Amuc_1622 (Lipoprotein) in Akkermansia muciniphila

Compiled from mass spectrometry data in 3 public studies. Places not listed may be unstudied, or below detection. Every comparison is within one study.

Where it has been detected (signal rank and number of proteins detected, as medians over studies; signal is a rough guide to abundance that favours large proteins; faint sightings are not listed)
  cultured cells; #670 of 1500 (1 study)
  feces (Mus musculus with Bacteroides caecimuris with Akkermansia muciniphila); #2600 of 3900 (1 study)

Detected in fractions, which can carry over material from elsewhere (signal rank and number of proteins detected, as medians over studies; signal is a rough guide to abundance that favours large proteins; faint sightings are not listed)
  cultured cells, extracellular vesicles; #270 of 1200 (1 study)

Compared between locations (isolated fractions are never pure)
  extracellular vesicles vs EV-free supernatant [secreted fractions of Akkermansia muciniphila culture medium]: quantified only in Extracellular vesicles (n=3)